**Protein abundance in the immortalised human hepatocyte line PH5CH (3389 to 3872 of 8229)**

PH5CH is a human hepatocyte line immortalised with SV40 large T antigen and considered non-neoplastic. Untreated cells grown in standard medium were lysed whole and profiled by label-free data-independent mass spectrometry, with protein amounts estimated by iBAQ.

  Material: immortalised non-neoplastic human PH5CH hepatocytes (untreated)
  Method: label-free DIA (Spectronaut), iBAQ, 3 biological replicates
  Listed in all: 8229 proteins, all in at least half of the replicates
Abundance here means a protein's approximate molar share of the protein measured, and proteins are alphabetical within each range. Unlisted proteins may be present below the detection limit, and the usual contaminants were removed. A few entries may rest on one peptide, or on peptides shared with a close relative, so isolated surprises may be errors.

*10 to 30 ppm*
AAK1; AARS2; ABHD17B; ABR; ACAA1; ACADS; ACOT8; ACSL1; ACSS2; ADO; AFG2B; AHCYL1; ALG1; ALG2; AMFR; ANKMY2; ANXA13; AP1G2; AP1S2; AP3D1; APOBEC3B; APOOL.
ARG2; ARHGDIB; ARL6IP6; ARMC10; ARMCX3; ARMT1; ASL; ATAD3B; ATF1; ATG7; ATPAF1; ATXN2; B3GAT3; BCKDHA; BCL10; BCL2L13; BCL7A; BIRC5; BLOC1S2; BMS1; BOD1; BORCS6.
BRAT1; BRCC3; BRK1; C19orf25; C1orf122; CBL; CBR4; CBX6; CCDC137; CCDC43; CCDC59; CDC16; CDC23; CDC42EP4; CDKN2AIP; CEBPB; CEBPZ; CENPB; CEP41; CHAMP1; CHCHD6; CHD8.
CHEK1; CHID1; CHKA; CHM; CHMP4C; CHST14; CIAO2A; CIP2A; CKAP2; CLP1; CMAS; CNPY4; COG1; COIL; COPRS; CORO1A; COX19; CPA4; CPSF2; CPSF4; CRTC1; CSTF2T.
CTDSPL2; CTSL; CUL5; CWC22; CWC27; DBR1; DBT; DDB2; DDX10; DDX20; DDX28; DEGS1; DENND10; DIDO1; DNAJB2; DNAJC21; DNTTIP1; DOCK7; DPYSL4; DTL; DUS2; EARS2.
EIPR1; ELMOD2; ELP5; EPDR1; EPS15; EPS8; ESF1; ETFDH; EXOC1; EXOC2; EXOC5; FAM114A2; FAM133B; FAM177A1; FAM20B; FAM91A1; FBXO11; FDX2; FGD4; FHL1; FHOD1; FKBP15.
FLAD1; FMR1; FNTA; FOXC2; FUT8; GAK; GFRA1; GLUL; GNAQ; GOLGA5; GOLGB1; GOLIM4; GOLPH3L; GON7; GOPC; GPAA1; GPATCH4; GPC1; GPSM1; GSK3A; GSPT2; GTF2E2.
GTPBP1; GTPBP10; HDAC7; HEATR1; HECTD3; HLTF; HPS5; HRAS; HSDL1; HSF1; HSPB8; HYI; IDH3G; IMUP; INCENP; INO80C; INTS13; ISCU; ITCH; IVNS1ABP; JAGN1; JUNB.
KBTBD12; KCTD14; KDM3B; KIF23; KIN; LAMTOR3; LARS2; LEMD3; LIMD2; LIMS1; LOXL2; LPCAT2; LRRFIP2; LRWD1; MAGOH; MAP2K4; MAP3K20; MBD2; MCCC1; MECP2; MED17; METTL13.
METTL5; MGST3; MKRN2; MLKL; MLPH; MMP14; MMS19; MPC2; MPHOSPH10; MPI; MRPL30; MRPS12; MRPS30; MRTFB; MSI2; MT-ATP6; MT-ATP8; MTARC2; MTCL2; MTMR6; MTX1; MYO18A.
MYO1A; MYO6; NAA11; NAXD; NDUFA7; NDUFAF1; NEDD1; NEK9; NES; NEXN; NF2; NFKBIB; NFYB; NIT1; NKTR; NMRAL1; NOA1; NOL11; NR3C1; NRM; NSUN4; NT5DC1.
NT5DC2; NUP160; NVL; OCRL; ORC6; OSBPL8; PACS1; PARD3; PATL1; PAXBP1; PBXIP1; PDLIM2; PDRG1; PEX19; PIGT; PIMREG; PINX1; PIP4K2A; PKN1; PLA2G15; PLIN2; PLSCR3.
PLXNB2; PMF1; PNPLA6; PODXL; POGLUT3; POLR1F; POLR2J; POLR3C; POLR3F; POLR3G; POMK; PPFIBP1; PPIC; PPIG; PPM1H; PPP1R10; PPP2R5E; PPP3R1; PPT2; PRCP; PREB; PRKCA.
PRKRIP1; PROSER2; PRP4K; PSMB10; PSMD10; PTBP2; PTX3; PXMP2; QRICH1; QSOX1; QSOX2; RAB29; RAB43; RABEP2; RABEPK; RABGAP1; RAC2; RANBP9; RASSF8; RBIS; RBM12B; RBM15.
RBM5; RDH13; RETREG3; RIMOC1; RIPK1; RMI2; RNASEH2B; RNF25; ROCK1; RPS6KA1; RPS6KA4; RRP7A; SACM1L; SCAF8; SCARB1; SCO2; SCYL2; SDE2; SELENOH; SELENOI; SELP; SERPINF1.
SH3BP1; SIGMAR1; SIRPA; SKA3; SKP2; SLC25A32; SLC27A4; SLC30A1; SLC38A2; SMAD3; SMARCA2; SMARCD1; SMPD4; SMYD5; SNX4; SOAT1; SORBS2; SPATS2; SPDL1; SPRYD4; SPRYD7; SPTLC2.
SRFBP1; SRR; STAM2; STAMBP; STK10; STRN4; STX10; STX6; STXBP3; SURF1; SURF2; SVIL; SYNGR1; SYNPO; TAB1; TAF7; TBC1D10B; TBPL1; TBXT; TCAF1; TCF25; TDP2.
TFIP11; THAP11; THOC7; THY1; TIMM21; TIMM29; TIMM8A; TMEM126A; TMEM167A; TMEM50A; TNFRSF12A; TNPO3; TOP2B; TOR1A; TRADD; TRAPPC11; TRIM26; TRIM56; TRIO; TSEN15; TSR2; TTC27.
TUBGCP3; TUFT1; UACA; UBE2Q1; UBE4B; UBQLN2; UBQLN4; UBXN6; UFSP2; UPP1; URGCP; URM1; USE1; USP11; USP47; USP48; UTP4; VAMP5; VCAM1; VCPIP1; VMA12; VMA22.
VPS16; VPS18; VPS33A; VPS36; VPS37C; VPS72; WASHC2A; WDFY1; WDR33; WDR4; WDR43; WDR44; WDR70; WIPI2; WNK1; WTAP; WWTR1; XPO7; YIPF4; YIPF5; YJU2; YTHDC1.
ZC3H18; ZFAND6; ZNF512; ZNF598; ZNF638; ZNF830.

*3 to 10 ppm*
ACY1; ANAPC16; BPGM; CC2D1B; CCDC85C; CENPH; CLPTM1L; DHRS7; GEM; HDHD3; HIGD2A; ID1; INA; KCTD9; MAP2K6; NCK2; NEMF; NSRP1; NUMBL; NUP42; OARD1; PCID2; PET100; PIGK; POLR1B; PRCC; PTPN14; PTPN23.
RAF1; SELENOS; SFSWAP; SMARCD2; SPNS1; STEEP1; TBK1; TEAD1; TRMT5; WAC.